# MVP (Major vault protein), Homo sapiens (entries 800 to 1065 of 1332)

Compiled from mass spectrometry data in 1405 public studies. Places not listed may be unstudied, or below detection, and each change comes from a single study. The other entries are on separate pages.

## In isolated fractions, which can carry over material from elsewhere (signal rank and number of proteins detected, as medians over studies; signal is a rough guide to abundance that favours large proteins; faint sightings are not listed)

BxPC-3 cells, extracellular vesicles (Homo sapiens with Rattus norvegicus)	#42 of 960 (1 study)
cingulate gyrus, sarkosyl-insoluble fraction	#45 of 1100 (1 study)
white matter, extracellular vesicles	#81 of 3500 (1 study)
colorectal cancer cell lines, culture medium	#89 of 4100 (1 study)
pancreatic cancer cell lines, cell surface	#84 of 3600 (1 study)
BJ fibroblasts, protein aggregates	#55 of 1500 (1 study)
MRC-5 cells, extracellular vesicles	#43 of 830 (1 study)
vascular smooth muscle cells, extracellular matrix	#33 of 480 (1 study)
brain microvascular endothelial cells, extracellular vesicles (Homo sapiens with Escherichia coli)	#54 of 1200 (1 study)
vascular smooth muscle cells, extracellular vesicles	#76 of 2300 (2 studies, 61 to 90)
MT-2 cells, culture medium (Homo sapiens with human T-lymphotropic virus 1)	#47 of 830 (1 study)
Brodmann area 39 cortex, sarkosyl-insoluble fraction	#58 of 1200 (1 study)
H1299 cells, extracellular vesicles	#43 of 640 (1 study)
IMR-90 cells, insoluble fraction	#150 of 7300 (1 study)
U-87 MG cells, extracellular vesicles	#25 of 210 (1 study)
C91/PL cells, virions (Homo sapiens with Human T-lymphotropic virus 1)	#79 of 2100 (1 study)
breast fibroblasts, extracellular vesicles	#61 of 1100 (1 study)
endothelial cells, extracellular vesicles	#62 of 1100 (1 study)
pancreatic cancer cell lines, culture medium	#120 of 4100 (1 study)
glioma cells, extracellular vesicles	#59 of 980 (1 study)
breast adipose tissue, extracellular vesicles	#90 of 2300 (1 study)
cancer-associated fibroblasts, culture medium	#120 of 4100 (1 study)
metastatic melanoma tissue, extracellular vesicles	#150 of 6000 (1 study)
AC16 cells, extracellular vesicles	#90 of 2000 (1 study)
UM-UC-3 cells, extracellular matrix	#51 of 650 (1 study)
BxPC-3 cells, extracellular vesicles	#120 of 3600 (2 studies, 37 to 210)
MRC-5 cells, membranes	#89 of 1800 (2 studies, 28 to 150)
fibroblasts, cytosol	#160 of 6100 (1 study)
skin fibroblasts, extracellular vesicles	#48 of 520 (1 study)
ARPE-19 cells, extracellular vesicles	#89 of 1700 (1 study)
SK-BR-3 cells, membranes	#110 of 2500 (1 study)
HT-29 cells, extracellular vesicles	#100 of 2300 (1 study)
fibroblasts, cytosol (Homo sapiens with Murine respirovirus)	#170 of 5900 (1 study)
Capan-2 cells, culture medium	#52 of 560 (1 study)
CD4+ T cells, extracellular vesicles	#71 of 1000 (1 study)
virions (Human betaherpesvirus 5 with Homo sapiens)	#110 of 2300 (2 studies, 70 to 150)
HCT116 cells, extracellular vesicles	#81 of 1200 (2 studies, 56 to 110)
lung cancer cell lines, culture medium	#150 of 4100 (1 study)
MCF-12F cells, mitochondria	#110 of 2100 (1 study)
engineered vascular tissue, soluble extract	#220 of 8100 (1 study)
bronchial epithelial cells, apical secretome	#54 of 500 (1 study)
T cells, extracellular vesicles	#57 of 560 (1 study)
carotid atherosclerotic plaque, extracellular vesicles	#78 of 980 (2 studies, 45 to 110)
MDA-MB-231 cells, extracellular vesicles	#94 of 1400 (6 studies, 55 to 520)
omentum, extracellular matrix	#71 of 730 (1 study)
brain microvessels, microvessels	#110 of 1600 (1 study)
fibroblasts, ribosomes	#54 of 400 (1 study)
mammary epithelial cells, ribosomes	#80 of 880 (1 study)
HUVEC, extracellular matrix deposit	#110 of 1700 (1 study)
trophectoderm stem cells, cell surface	#86 of 1000 (1 study)
COLO 205 cells, extracellular vesicles	#130 of 2100 (1 study)
MOLM-14 cells, extracellular vesicles	#150 of 2800 (1 study)
foreskin fibroblasts, cytoplasm	#210 of 5900 (1 study)
A549 cells, late endosomes (Homo sapiens with Influenza A virus)	#240 of 7200 (1 study)
CD8+ T cells, extracellular vesicles	#68 of 580 (1 study)
H1299 cells, nuclear inclusions	#170 of 3300 (1 study)
placental mesenchymal stromal cells, extracellular vesicles	#88 of 880 (1 study)
Caco-2 cells, extracellular vesicles	#120 of 1700 (1 study)
natural killer cells, extracellular vesicles	#79 of 700 (1 study)
T47D cells, mitochondria	#140 of 2100 (1 study)
PANC-1 cells, extracellular vesicles	#150 of 2500 (1 study)
myotubes, culture medium	#150 of 2500 (1 study)
LS1034 cells, culture medium	#250 of 5700 (1 study)
foreskin fibroblasts, nucleus	#230 of 4500 (1 study)
DiFi cells, extracellular nanoparticles	#130 of 1300 (1 study)
pancreatic cancer cell lines, nucleus	#190 of 2800 (1 study)
regulatory T cells, extracellular vesicles	#100 of 840 (1 study)
bone marrow, extracellular vesicles	#110 of 950 (1 study)
ascites, extracellular vesicles	#140 of 1500 (1 study)
MCF10A cells, extracellular vesicles	#94 of 620 (3 studies, 10 to 190)
BxPC-3 cells, culture medium	#200 of 2600 (1 study)
MDA-MB-231 cells, sheddome supernatant	#180 of 2100 (1 study)
AsPC-1 cells, culture medium	#150 of 1300 (1 study)
bronchial epithelial cells, mucus	#260 of 4000 (1 study)
cardiac progenitor cells, extracellular vesicles	#130 of 1100 (1 study)
brain microvascular endothelial cells, extracellular vesicles	#160 of 1500 (3 studies, 77 to 320)
endothelial cells, soluble fraction	#96 of 530 (1 study)
PNT2 cells, membranes	#240 of 3000 (1 study)
fibroblasts, mitochondria	#220 of 2300 (1 study)
A549 cells, early endosomes (Homo sapiens with Influenza A virus)	#400 of 7400 (1 study)
lung, insoluble fraction	#170 of 1400 (1 study)
cancer-associated myofibroblasts, culture medium	#150 of 1000 (1 study)
nasal epithelial cells, mucus	#300 of 4000 (1 study)
monocyte-derived macrophages, culture medium	#150 of 930 (1 study)
16HBE14o- cells, extracellular vesicles	#140 of 830 (1 study)
keratinocytes, culture medium	#170 of 1200 (1 study)
glioblastoma cells, culture medium	#240 of 2400 (1 study)
RPE-1 cells, cell-derived extracellular matrix	#170 of 1200 (1 study)
brain white matter, myelin	#330 of 4600 (1 study)
fibroblasts, culture medium	#120 of 620 (1 study)
BEAS-2B cells, nucleus	#300 of 3600 (1 study)
HCT116 cells, cytoplasm	#280 of 3000 (2 studies, 120 to 440)
aortic valve, core matrisome extract	#140 of 740 (1 study)
RPE1 cells, chromatin	#360 of 4600 (1 study)
HIPEC cells, extracellular vesicles	#250 of 2200 (1 study)
neutrophils, neutrophil extracellular traps	#130 of 640 (1 study)
lung, soluble fraction	#260 of 2300 (1 study)
mesenchymal stromal cells, extracellular vesicles	#260 of 2200 (1 study)
cerebral cortex, microvessels	#430 of 6100 (1 study)
dermis, salt-extractable matrix	#140 of 640 (1 study)
spinal cord, synaptoneurosomes	#420 of 5500 (1 study)
keratinocytes, integrin adhesion complexes	#220 of 1500 (1 study)
endothelial cell-pericyte junctions, cell-cell junctions	#150 of 630 (1 study)
IMR-90 cells, soluble fraction	#520 of 7100 (1 study)
placenta, extracellular matrix	#210 of 1100 (1 study)
retinal pigment epithelium, mitochondria-enriched fraction	#410 of 4100 (1 study)
HCC4006 cells, culture medium	#190 of 850 (1 study)
HIPEC cells, extracellular vesicles (Homo sapiens with Human betaherpesvirus 5)	#310 of 2300 (1 study)
pancreatic stellate cells, culture medium	#320 of 2100 (1 study)
bronchoalveolar lavage fluid, depleted of abundant proteins	#290 of 1700 (1 study)
ASC52telo cells, extracellular vesicles	#440 of 3700 (1 study)
HCT116 cells, nucleus	#440 of 3500 (2 studies, 330 to 550)
adipocytes, mitochondria	#340 of 2000 (1 study)
aorta, anion exchange late peak	#300 of 1700 (1 study)
RL95-2 cells, extracellular vesicles	#290 of 1400 (1 study)
spinal cord, insoluble fraction	#200 of 690 (1 study)
HT-29 cells, culture medium	#350 of 2200 (1 study)
cerebral cortex, synaptoneurosomes	#570 of 5400 (1 study)
adipose-derived mesenchymal stromal cells, culture medium	#230 of 880 (3 studies, 170 to 280)
HNSCC cell lines, culture medium	#440 of 3000 (1 study)
MDA-MB-231 cells, cytosol	#520 of 4200 (1 study)
circulating angiogenic cells, culture medium	#270 of 1100 (1 study)
mesenchymal stem cells, culture medium	#250 of 950 (1 study)
H2228 cells, culture medium	#310 of 1300 (1 study)
stem cells from human exfoliated deciduous teeth, culture medium	#390 of 2100 (1 study)
NCI-H358 cells in decellularized lung scaffold, extracellular matrix extract (Homo sapiens with Rattus norvegicus)	#470 of 3000 (1 study)
hippocampus, RIPA buffer extract	#560 of 4200 (1 study)
dental pulp stem cells, culture medium	#420 of 2300 (1 study)
HBEC34-KT cells, culture medium	#320 of 1400 (1 study)
cerebral cortex, insoluble fraction	#310 of 1200 (1 study)
cerebral cortex, sarkosyl-insoluble fraction	#380 of 1800 (1 study)
HCT116 cells, membranes	#500 of 3100 (2 studies, 460 to 540)
LNCaP cells, extracellular vesicles	#560 of 3800 (1 study)
MDA-MB-231 cells, mitochondria	#420 of 2100 (1 study)
aorta, whole extract	#420 of 2000 (1 study)
U2OS cells, microtubule-enriched residue	#540 of 2800 (1 study)
fibroblasts, nucleus	#850 of 6600 (1 study)
hippocampus, lysis buffer extract	#720 of 4300 (1 study)
liver, microsomes	#690 of 3800 (1 study)
MDA-MB-231 cells, culture medium	#580 of 2700 (1 study)
glioblastoma cells, mitochondria-associated membranes	#970 of 7500 (1 study)
fibroblasts, nucleus (Homo sapiens with Murine respirovirus)	#920 of 6600 (1 study)
glomerulus, cellular fraction	#560 of 2300 (1 study)
HCT116 cells, culture medium	#570 of 2400 (1 study)
SiHa cells, cytoplasm	#560 of 2200 (1 study)
HS-5 cells, culture medium	#540 of 1900 (1 study)
NCI-H358 tumoroids, extracellular matrix extract	#630 of 2500 (1 study)
BEAS-2B cells, cytoplasm	#790 of 3800 (1 study)
MDA-MB-468 cells, culture medium	#650 of 2400 (1 study)
MDA-MB-231 cells, membranes	#890 of 4300 (1 study)
Jurkat cells, extracellular vesicles	#840 of 3600 (1 study)
DOK cells, migrasomes	#660 of 2300 (1 study)
fibroblasts, mitochondria-enriched membranes	#780 of 3100 (1 study)
iPSC-derived astrocytes, culture medium	#830 of 3100 (1 study)
MDA-MB-231 cells, nucleus	#1100 of 4600 (1 study)
PC-3 cells, extracellular vesicles	#940 of 3600 (1 study)
pancreatic ductal adenocarcinoma cells, secretome	#910 of 3100 (1 study)
SU-DHL-5 cells, chromatin	#960 of 3400 (1 study)
angular gyrus, Sarkosyl-soluble fraction	#1100 of 4000 (1 study)

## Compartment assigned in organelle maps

nucleus	NCI-H1568 cells, NCI-H1975 cells, NCI-H2009 cells, NCI-H727 cells, HCT116 cells
cytoplasm	MRC-5 cells, fibroblasts

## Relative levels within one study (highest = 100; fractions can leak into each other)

kidney cancer cell lines 100, thyroid cancer cells 79, pleura cancer cell lines 69, central nervous system cancer cell lines 58, down to haematopoietic and lymphoid cancer cell lines 11
ABC-1 cells 100, RERF-LC-KJ cells 24, PC-3 cells 1
HCC70 cells 100, BT-549 cells 87, HCC1954 cells 58, HCC1937 cells 43, down to LCC2 cells 21
HCC1143 cells 100, HCC38 cells 63, SUM149PT cells 50, BT-20 cells 50, down to T47D cells 24
MDA-MB-231 cells 100, BT-549 cells 97, MDA-MB-468 cells 51, HCC1937 cells 50, down to HCC1599 cells 23
hepatic stellate cells 100, liver sinusoidal endothelial cells 75, Kupffer cells 48, hepatocytes 4
foreskin fibroblasts 100, induced pluripotent stem cells 5, embryoid bodies 5
HT-29 cells 100, induced pluripotent stem cells 7, RKO cells 6
foreskin fibroblasts 100, embryoid bodies 13, embryonic stem cells 12
foreskin fibroblasts 100, embryoid bodies 20, embryonic stem cells 15
Caki-2 cells 100, ACHN cells 98, A-498 cells 93, Caki-1 cells 54, down to ECRF24 cells 49
EBV B lymphoblastoid cells cell surface 100
MDA-MB-415 cells 100, BT-20 cells 58, HCC1937 cells 55, MCF7 cells 12, down to T47D cells 5
MM1 cells 100, SD-1 cells 51, OCI-AML3 cells 29, SET-2 cells 25, down to RS4;11 cells 1
RPMI-7951 cells 100, SK-MEL-3 cells 77, SK-MEL-1 cells 73, A375 cells 48, down to SH-4 cells 14
TALL-104 cells 100, CCRF-SB cells 87, COG-LL-356h cells 69, Kasumi-10 cells 21, down to NALM-6 cells 2
ZR-75 cells extracellular vesicles 100, MDA-MB-231 cells extracellular vesicles 57, MCF7 cells extracellular vesicles 25, MDA-MB-453 cells extracellular vesicles 7
SU.86.86 cells 100, TT cells 81, KYSE-270 cells 18, COR-L24 cells 5
AsPC-1 cells 100, Hs 766T cells 42, PL45 cells 11, MIA PaCa-2 cells 1
foreskin fibroblasts 100, 2102Ep cells 8
SK-BR-3 cells membranes 100, PNT2 cells membranes 63, Caco-2 cells membranes 10
NUGC cells 100, MKN cells 39, HFE cells 12
fractions of trophectoderm stem cells: nanovesicles 100, extracellular vesicles 82, whole 41
CAL-33 cells 100, SK-N-AS cells 97, HEK293T cells 24, Jurkat cells 9
RPE1 cells 100, U2OS cells 75, HCT116 cells 30, HEK293T cells 4
SNU-387 cells 100, HLF cells 80, HLE cells 62, PLC/PRF/5 cells 40, down to Huh7 cells 1
NCI-H2030 cells 100, NCI-H1975 cells 78, LPS141 cells 48, SK-MEL-147 cells 44, down to Jurkat cells 3
AsPC-1 cells 100, SW1990 cells 46, PANC-1 cells 25, Panc 10.05 cells 20, down to MIA PaCa-2 cells 10
GAMG cells 100, A549 cells 55, U2OS cells 46, HepG2 cells 16, down to K562 cells 1
SNU-387 cells 100, HLF cells 80, HLE cells 62, PLC/PRF/5 cells 41, down to Huh7 cells 1
NCI-H1975 cells culture medium 100, NCI-H23 cells culture medium 26, NCI-H1437 cells culture medium 12
astrocytes 100, GIN31 cells 48, GIN28 cells 44, GIN8 cells 33
astrocytes membranes 100, GIN28 cells membranes 55, GIN31 cells membranes 36, GIN8 cells membranes 34
pancreatic stellate cells 100, PANC-1 and stellate cell co-culture 52, PANC-1 cells 43
JHOC-5 cells 100, SK-OV-3 cells 96, CaOV3 cells 55, IGROV1 cells 50, down to NIH:OVCAR-3 cells 5
MCF-12F cells mitochondria 100, T47D cells mitochondria 77, MDA-MB-231 cells mitochondria 20
MOLM-16 cells 100, NOMO-1 cells 54, K562 cells 8
BT-549 cells 100, MDA-MB-231 cells 76, MCF10A cells 48
fractions of MDA-MB-231 cells: small extracellular vesicles 100, large extracellular vesicles 49, blebbisomes 40, motile vesicles 33

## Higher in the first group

ZDHHC9 knockdown vs control shRNA, in human 143B osteosarcoma cells: 1.9-fold (n=3)
6 Gy irradiation (48 h) vs untreated, in PBRM1 knockout cells, in human 1BR3-hTERT immortalized fibroblasts: 1.6-fold (n=2)
PeS-9 (4 µM, 48 h) vs DMSO vehicle, in human 22Rv1 prostate cancer cells: 1.6-fold (n=3)
auranofin vs untreated control, in human A375 melanoma cells: 1.8-fold (n=3)
vemurafenib (24 h) vs untreated, in human A375 melanoma cells: 1.8-fold (n=3)
riboflavin-deficient vs 1 µM riboflavin medium, 144 h, in human A375 melanoma cells: 1.6-fold (n=5)
BRAF-inhibitor-resistant A375R vs parental A375, both DMSO-treated, in BRAF-inhibitor-resistant human A375R melanoma cells selected with PLX4032 vs human A375 melanoma cells: 2.2-fold (n=4)
gefitinib (48 h) vs untreated, both with control siRNA, in human A431 epidermoid carcinoma cells: 1.5-fold (n=3)
SARS-CoV-2 infection (24 h) vs mock, in human A549-ACE2 cells: 1.6-fold (n=4)
doxycycline-induced EWSR1-FLI1 knockdown vs untreated, in human A673 Ewing sarcoma cells with doxycycline-inducible EWSR1-FLI1 shRNA: 2.6-fold (n=3)
TGS1 knockdown vs control shRNA, in human acute myeloid leukaemia cells: 1.8-fold (n=3)
interferon-gamma vs untreated, in immortalized fetal human astrocytes (SV40): 1.7-fold (n=3)
EBV infection (2 days) vs uninfected, in primary B cells isolated from human peripheral blood and cultured: 1.5-fold (n=3)
EBV infection (4 days) vs uninfected, in primary B cells isolated from human peripheral blood and cultured: 1.5-fold (n=3)
EBV infection (7 days) vs uninfected, in primary B cells isolated from human peripheral blood and cultured: 1.5-fold (n=3)
EBV infection (14 days) vs uninfected, in primary B cells isolated from human peripheral blood and cultured: 1.8-fold (n=3)
EBV infection (28 days) vs uninfected, in primary B cells isolated from human peripheral blood and cultured: 2.1-fold (n=3)
7 days storage vs immediate processing, citrate tube, in large extracellular vesicles isolated from blood plasma of healthy adults: 7.8-fold (n=3)
COVID-19 patients vs healthy controls, in high-abundance-protein-depleted serum from adult humans: 1.5-fold (n=7)
20 µM E2 vs untreated, in human BT474 breast cancer cells: 2-fold (n=4)
trastuzumab-resistant vs parental, in human BT-474 breast cancer cells: 2.2-fold
BT-549 triple-negative breast cancer cells vs non-tumorigenic MCF-10A cells, in human BT-549 breast cancer cells vs human MCF-10A breast epithelial cells: 2.1-fold (n=9)
SARS-CoV-2 infection (24 h) vs mock, in human Calu-3 cells: 2.1-fold (n=3)
TWS119 (7 µmol/L) vs DMSO, in chronically stimulated human primary CD8+ T cells expanded in culture: 1.7-fold (n=3)
doxycycline-induced EWSR1-ERG knockdown vs untreated, in human CHLA-25 Ewing sarcoma cells with doxycycline-inducible EWSR1-ERG shRNA: 1.7-fold (n=3)
48 h after BCR stimulation vs before stimulation, in primary chronic lymphocytic leukemia B cells from peripheral blood of patients, cultured ex vivo: 1.8-fold (n=6)
96 h after BCR stimulation vs before stimulation, in primary chronic lymphocytic leukemia B cells from peripheral blood of patients, cultured ex vivo: 2.4-fold (n=6)
differentiated cells vs stem cells, in differentiated epithelial cells of human colon organoids grown in vitro vs stem cells of human colon organoids grown in vitro: 2.6-fold (n=3)
goblet cells vs stem cells, in goblet cells of human colon organoids grown in vitro vs stem cells of human colon organoids grown in vitro: 1.6-fold (n=3)
cortical organoids (BrainPhys medium) vs undifferentiated iPSCs, in 10-week cortical organoids differentiated from human induced pluripotent stem cells vs human induced pluripotent stem cells (UCLiOO017-A-1 line): quantified only in BrainPhys organoid (n=3)
p62 knockdown vs control shRNA, in cultured human cancer cells carrying mutant p53 R273H: 1.6-fold (n=2)
p53 and p62 double knockdown vs control shRNA, in cultured human cancer cells carrying mutant p53 R273H: 1.9-fold (n=2)
STM METTL3 inhibitor vs DMSO, in cultured human cells: 1.3-fold (n=4)
LIN28B siRNA vs non-targeting control siRNA, in human Daoy medulloblastoma cells: 1.6-fold (n=3)
3D bioreactor vs 2D plate culture, exomeres, in conditioned medium of human DiFi colorectal cancer cells: 6.6-fold (n=3)
miR-497-5p mimic vs negative control mimic, in human DLD-1 colorectal cancer cells: 1.7-fold (n=3)
DRESS vs healthy skin, in pan-cytokeratin-positive keratinocytes laser-microdissected from FFPE skin biopsies of people: 1.9-fold (n=5)
toxic epidermal necrolysis vs healthy skin, in pan-cytokeratin-positive keratinocytes laser-microdissected from FFPE skin biopsies of people: 2-fold (n=5)
orthochromatic stage vs polychromatophilic stage, in FACS-sorted erythroid cells from in vitro differentiation of human CD34+ hematopoietic stem and progenitor cells: 3.8-fold (n=4)
Barrett's esophagus vs normal esophagus, in esophageal biopsies from humans: 3-fold (n=5)
doxycycline-induced EWSR1-FLI1 knockdown vs untreated, in human EW-1 Ewing sarcoma cells with doxycycline-inducible EWSR1-FLI1 shRNA: 1.7-fold (n=3)
doxycycline-induced EWSR1-ERG knockdown vs untreated, in human EW-3 Ewing sarcoma cells with doxycycline-inducible EWSR1-ERG shRNA: 2.4-fold (n=3)
neoplastic parenchyma vs histologically healthy acinar parenchyma, in microdissected parenchymal regions of pancreas from pancreatic ductal adenocarcinoma patients: 1.9-fold (n=9)
cerebral amyloid angiopathy vs non-demented controls (Braak 0-3), in frontal cortex tissue homogenates from human donors: 1.6-fold (n=5)
5 µM FRB56 vs untreated, in patient-derived GNS166 glioma stem cells cultured as adherent neural stem cell cultures: 1.6-fold (n=4)
YRDC knockdown vs control knockdown, both in high threonine medium, in human GSC456 glioblastoma stem cells: 2.3-fold (n=4)
conditioned medium from UVA-irradiated NHEK vs from non-irradiated NHEK, in human HaCaT keratinocyte cell line: 1.6-fold (n=7)
V8 protease (24 h) vs vehicle control, in culture medium of human HaCaT keratinocytes: 1.8-fold (n=5)
chloroquine vs untreated, in human Hap1 cells: 2.5-fold (n=2)
TGFB1 (10 ng/mL, 48 h) vs untreated, in human HCCLM3 hepatocellular carcinoma cells: 1.9-fold (n=3)
miR-195-5p mimic vs negative control mimic, in human HCT116 colorectal cancer cells: 5.7-fold (n=3)
miR-497-5p mimic vs negative control mimic, in human HCT116 colorectal cancer cells: 5.9-fold (n=3)
AOX expression in COX6B1 knockout vs COX6B1 knockout, in human HEK293 cells: 1.5-fold (n=3)
ATP5F1B knockout vs wild type, in human HEK293 cells: quantified only in ATP5F1B KO (n=3)
hypoxia (1% O2, 1 week) vs normoxia (21% O2), in human HEK293 wild-type cells: 1.7-fold (n=3)
chronic heat stress 39 °C for 4 days vs 37 °C, wild type, in human HEK293T cells: 2.2-fold (n=3)
chronic heat stress 39 °C for 4 days vs 37 °C, Hsp90α knockout, in human HEK293T cells: 1.8-fold (n=3)
chronic heat stress 39 °C for 4 days vs 37 °C, Hsp90β knockout, in human HEK293T cells: 2.5-fold (n=3)
PRMT6 knockout vs none, both in JMJD5 knockout cells, in human HepG2 cells: 2-fold (n=3)
miR-940 overexpression vs control pre-miR transfection, in human HT-1080 fibrosarcoma cells: 1.9-fold (n=4)
PHD2 and GSTP1 double knockout vs control, in human HT29 colorectal cancer cells: 1.7-fold (n=3)
ionizing radiation-induced senescence vs proliferating cells, in human hTERT RPE-1 retinal pigment epithelial cells: 2.2-fold (n=4)
10 mM FAC vs untreated, in human Huh7 hepatoma cells: 1.8-fold (n=4)
10 mM FAC with copper vs untreated, in human Huh7 hepatoma cells: 2.4-fold (n=4)
day 7 vs day 0 of differentiation, in human imBMEP-A immortalized bone marrow erythroid progenitor cells: 160-fold (n=8)
replicative senescent vs proliferative, in NP-40-insoluble fraction of human IMR90 lung fibroblasts: 1.7-fold (n=4)